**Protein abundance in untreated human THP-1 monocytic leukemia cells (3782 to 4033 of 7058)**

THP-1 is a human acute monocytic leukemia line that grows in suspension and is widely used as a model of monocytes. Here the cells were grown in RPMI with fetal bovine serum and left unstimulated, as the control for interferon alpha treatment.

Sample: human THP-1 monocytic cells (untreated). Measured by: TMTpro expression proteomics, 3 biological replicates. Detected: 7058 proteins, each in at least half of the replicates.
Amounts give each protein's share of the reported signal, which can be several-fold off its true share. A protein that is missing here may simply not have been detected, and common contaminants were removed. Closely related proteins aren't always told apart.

TAF12 [Q16514]: 11 ppm; SIRT1 [Q96EB6]: 11 ppm; OFD1 [O75665]: 11 ppm; RAB4A [P20338]: 11 ppm; FOCAD [Q5VW36]: 11 ppm; EBAG9 [O00559]: 11 ppm; VPS72 [Q15906]: 11 ppm; KATNA1 [O75449]: 11 ppm; NUDT16L1 [Q9BRJ7]: 11 ppm; SNRPG [P62308]: 11 ppm; CHP1 [Q99653]: 11 ppm.
TTC33 [Q6PID6]: 11 ppm; MAN2A1 [Q16706]: 11 ppm; BDH1 [Q02338]: 11 ppm; DIP2B [Q9P265]: 11 ppm; CARS2 [Q9HA77]: 11 ppm; XAF1 [Q6GPH4]: 11 ppm; MRPL20 [Q9BYC9]: 11 ppm; ADAP1 [O75689]: 11 ppm; NDUFS7 [O75251]: 11 ppm; MEPCE [Q7L2J0]: 11 ppm; CASP8AP2 [Q9UKL3]: 11 ppm.
MACO1 [Q8N5G2]: 11 ppm; LY75 [O60449]: 11 ppm; APC [P25054]: 11 ppm; PRKRIP1 [Q9H875]: 11 ppm; ZZEF1 [O43149]: 11 ppm; STK39 [Q9UEW8]: 11 ppm; UCK1 [Q9HA47]: 11 ppm; PDF [Q9HBH1]: 11 ppm; MAP1B [P46821]: 11 ppm; ZFP91 [Q96JP5]: 11 ppm; RBM7 [Q9Y580]: 11 ppm.
PTP4A2 [Q12974]: 11 ppm; ZFAND6 [Q6FIF0]: 11 ppm; EIPR1 [Q53HC9]: 11 ppm; DDAH1 [O94760]: 11 ppm; TPMT [P51580]: 11 ppm; RAB11FIP5 [Q9BXF6]: 11 ppm; TAF9 [Q16594]: 11 ppm; CTNND1 [O60716]: 11 ppm; LCLAT1 [Q6UWP7]: 11 ppm; MYO1C [O00159]: 11 ppm; FOSL2 [P15408]: 11 ppm.
VPS18 [Q9P253]: 11 ppm; NEXN [Q0ZGT2]: 11 ppm; VPS26B [Q4G0F5]: 11 ppm; MAPK9 [P45984]: 11 ppm; SLC26A6 [Q9BXS9]: 11 ppm; SAMD9L [Q8IVG5]: 11 ppm; DMAC2 [Q9NW81]: 11 ppm; PWWP2A [Q96N64]: 11 ppm; GOLGA7 [Q7Z5G4]: 11 ppm; NCAPG2 [Q86XI2]: 11 ppm; TRAPPC13 [A5PLN9]: 11 ppm.
FBXO22 [Q8NEZ5]: 11 ppm; PRKAR2B [P31323]: 11 ppm; PDXP [Q96GD0]: 11 ppm; PARP2 [Q9UGN5]: 11 ppm; MRPS17 [Q9Y2R5]: 11 ppm; PLGRKT [Q9HBL7]: 11 ppm; TTC13 [Q8NBP0]: 11 ppm; BRD9 [Q9H8M2]: 11 ppm; FBN2 [P35556]: 11 ppm; HYPK [Q9NX55]: 11 ppm; H6PD [O95479]: 11 ppm.
ZNF124 [Q15973]: 11 ppm; SAP130 [Q9H0E3]: 11 ppm; GNPAT [O15228]: 11 ppm; CDCA8 [Q53HL2]: 11 ppm; IFIH1 [Q9BYX4]: 11 ppm; HDAC4 [P56524]: 11 ppm; ZKSCAN1 [P17029]: 11 ppm; NEU1 [Q99519]: 11 ppm; ZNHIT6 [Q9NWK9]: 11 ppm; SHKBP1 [Q8TBC3]: 11 ppm; MOCS3 [O95396]: 11 ppm.
HECTD3 [Q5T447]: 11 ppm; RIPK2 [O43353]: 11 ppm; DDA1 [Q9BW61]: 11 ppm; PRMT3 [O60678]: 11 ppm; ZNF460 [Q14592]: 11 ppm; CISD1 [Q9NZ45]: 11 ppm; ZNF609 [O15014]: 11 ppm; CETN2 [P41208]: 11 ppm; DYRK1A [Q13627]: 11 ppm; LRCH3 [Q96II8]: 11 ppm; CASC3 [O15234]: 11 ppm.
NMNAT1 [Q9HAN9]: 11 ppm; TRAPPC11 [Q7Z392]: 11 ppm; RPA3 [P35244]: 11 ppm; CDCA7L [Q96GN5]: 11 ppm; WASHC5 [Q12768]: 11 ppm; CUTA [O60888]: 11 ppm; MTERF3 [Q96E29]: 11 ppm; STAG1 [Q8WVM7]: 11 ppm; AFF1 [P51825]: 11 ppm; EIF2D [P41214]: 11 ppm; MRPL18 [Q9H0U6]: 11 ppm.
EFR3A [Q14156]: 11 ppm; PPP1CB [P62140]: 11 ppm; TBC1D2B [Q9UPU7]: 11 ppm; RNF123 [Q5XPI4]: 11 ppm; ZNF823 [P16415]: 11 ppm; AURKB [Q96GD4]: 11 ppm; CXXC1 [Q9P0U4]: 11 ppm; OTULIN [Q96BN8]: 11 ppm; SEC24A [O95486]: 11 ppm; SZRD1 [Q7Z422]: 11 ppm; TELO2 [Q9Y4R8]: 11 ppm.
DNAJB14 [Q8TBM8]: 11 ppm; MTRF1L [Q9UGC7]: 11 ppm; COQ5 [Q5HYK3]: 11 ppm; RAPGEF6 [Q8TEU7]: 10 ppm; VPS51 [Q9UID3]: 10 ppm; CXorf38 [Q8TB03]: 10 ppm; FAM114A2 [Q9NRY5]: 10 ppm; MYO1G [B0I1T2]: 10 ppm; ETV6 [P41212]: 10 ppm; KTI12 [Q96EK9]: 10 ppm; CLASRP [Q8N2M8]: 10 ppm.
MTM1 [Q13496]: 10 ppm; CHD3 [Q12873]: 10 ppm; STAT2 [P52630]: 10 ppm; SLC4A2 [P04920]: 10 ppm; DDX28 [Q9NUL7]: 10 ppm; CD59 [P13987]: 10 ppm; INIP [Q9NRY2]: 10 ppm; GGCX [P38435]: 10 ppm; RARS2 [Q5T160]: 10 ppm; PPP3R1 [P63098]: 10 ppm; RUSF1 [Q96GQ5]: 10 ppm.
GTF2A1 [P52655]: 10 ppm; MTNAP1 [Q9BSJ5]: 10 ppm; CENPH [Q9H3R5]: 10 ppm; N4BP1 [O75113]: 10 ppm; QSOX2 [Q6ZRP7]: 10 ppm; OXNAD1 [Q96HP4]: 10 ppm; ACTR10 [Q9NZ32]: 10 ppm; CARD6 [Q9BX69]: 10 ppm; DICER1 [Q9UPY3]: 10 ppm; ECD [O95905]: 10 ppm; UNK [Q9C0B0]: 10 ppm.
ZFX [P17010]: 10 ppm; ZBTB11 [O95625]: 10 ppm; KIFBP [Q96EK5]: 10 ppm; PMS2 [P54278]: 10 ppm; LSM1 [O15116]: 10 ppm; SSBP3 [Q9BWW4]: 10 ppm; ENOSF1 [Q7L5Y1]: 10 ppm; MAIP1 [Q8WWC4]: 10 ppm; STAT6 [P42226]: 10 ppm; TYK2 [P29597]: 10 ppm; NRBP1 [Q9UHY1]: 10 ppm.
CTU2 [Q2VPK5]: 10 ppm; SNX18 [Q96RF0]: 10 ppm; TASOR2 [Q5VWN6]: 10 ppm; MAP3K7 [O43318]: 10 ppm; IMP3 [Q9NV31]: 10 ppm; MYH10 [P35580]: 10 ppm; ELOF1 [P60002]: 10 ppm; GGA3 [Q9NZ52]: 10 ppm; NUCB1 [Q02818]: 10 ppm; DAB2 [P98082]: 10 ppm; HEXIM1 [O94992]: 10 ppm.
LRRC58 [Q96CX6]: 10 ppm; GABPB1 [Q06547]: 10 ppm; TMEM209 [Q96SK2]: 10 ppm; FADD [Q13158]: 10 ppm; RPP30 [P78346]: 10 ppm; KIF20A [O95235]: 10 ppm; NDUFB3 [O43676]: 10 ppm; GNL1 [P36915]: 10 ppm; NACC1 [Q96RE7]: 9.9 ppm; CAP2 [P40123]: 9.9 ppm; SELENOH [Q8IZQ5]: 9.9 ppm.
MRPS12 [O15235]: 9.9 ppm; PVR [P15151]: 9.9 ppm; TIMM23 [O14925]: 9.9 ppm; FKBP7 [Q9Y680]: 9.9 ppm; HELZ2 [Q9BYK8]: 9.9 ppm; UBAP1 [Q9NZ09]: 9.9 ppm; MARK2 [Q7KZI7]: 9.9 ppm; MLKL [Q8NB16]: 9.9 ppm; POFUT1 [Q9H488]: 9.9 ppm; FLI1 [Q01543]: 9.9 ppm; NUDT4 [Q9NZJ9]: 9.9 ppm.
ARHGAP18 [Q8N392]: 9.9 ppm; GMEB2 [Q9UKD1]: 9.9 ppm; EXOC6 [Q8TAG9]: 9.8 ppm; GOLGA8N [F8WBI6]: 9.8 ppm; FUT8 [Q9BYC5]: 9.8 ppm; TMEM245 [Q9H330]: 9.8 ppm; FASTKD2 [Q9NYY8]: 9.8 ppm; TRIM22 [Q8IYM9]: 9.8 ppm; PHF2 [O75151]: 9.8 ppm; NCF4 [Q15080]: 9.8 ppm; SLC39A10 [Q9ULF5]: 9.8 ppm.
TTC7A [Q9ULT0]: 9.8 ppm; CBX4 [O00257]: 9.8 ppm; CDCA7 [Q9BWT1]: 9.8 ppm; CEP85 [Q6P2H3]: 9.8 ppm; MTMR1 [Q13613]: 9.7 ppm; LCMT1 [Q9UIC8]: 9.7 ppm; FABP1 [P07148]: 9.7 ppm; SLC27A4 [Q6P1M0]: 9.7 ppm; MTCH1 [Q9NZJ7]: 9.7 ppm; CCNK [O75909]: 9.7 ppm; ATP6V1F [Q16864]: 9.7 ppm.
ZC3HAV1L [Q96H79]: 9.7 ppm; SRPK2 [P78362]: 9.7 ppm; KAT8 [Q9H7Z6]: 9.7 ppm; PRKRA [O75569]: 9.7 ppm; RPS27L [Q71UM5]: 9.7 ppm; ZNFX1 [Q9P2E3]: 9.7 ppm; C11orf54 [Q9H0W9]: 9.7 ppm; UBR3 [Q6ZT12]: 9.6 ppm; FER [P16591]: 9.6 ppm; IGFBP4 [P22692]: 9.6 ppm; MED30 [Q96HR3]: 9.6 ppm.
GTF3C2 [Q8WUA4]: 9.6 ppm; SDF2 [Q99470]: 9.6 ppm; NT5C3A [Q9H0P0]: 9.6 ppm; ELP2 [Q6IA86]: 9.5 ppm; PPP1R27 [Q86WC6]: 9.5 ppm; APOBEC3G [Q9HC16]: 9.5 ppm; ACTN2 [P35609]: 9.5 ppm; PNO1 [Q9NRX1]: 9.5 ppm; NBEAL2 [Q6ZNJ1]: 9.5 ppm; ARHGAP25 [P42331]: 9.5 ppm; VAV3 [Q9UKW4]: 9.5 ppm.
OXSM [Q9NWU1]: 9.5 ppm; SSNA1 [O43805]: 9.5 ppm; MASTL [Q96GX5]: 9.5 ppm; ANAPC10 [Q9UM13]: 9.4 ppm; USP36 [Q9P275]: 9.4 ppm; URB1 [O60287]: 9.4 ppm; HOXA13 [P31271]: 9.4 ppm; ADD3 [Q9UEY8]: 9.4 ppm; NCKIPSD [Q9NZQ3]: 9.4 ppm; PIGT [Q969N2]: 9.4 ppm; ATAD5 [Q96QE3]: 9.3 ppm.
RFTN1 [Q14699]: 9.3 ppm; HSPG2 [P98160]: 9.3 ppm; YIPF5 [Q969M3]: 9.3 ppm; DFFA [O00273]: 9.3 ppm; UNC119 [Q13432]: 9.3 ppm; COG4 [Q9H9E3]: 9.3 ppm; HERC2 [O95714]: 9.3 ppm; PEX11B [O96011]: 9.3 ppm; SRCAP [Q6ZRS2]: 9.3 ppm; NSD1 [Q96L73]: 9.3 ppm.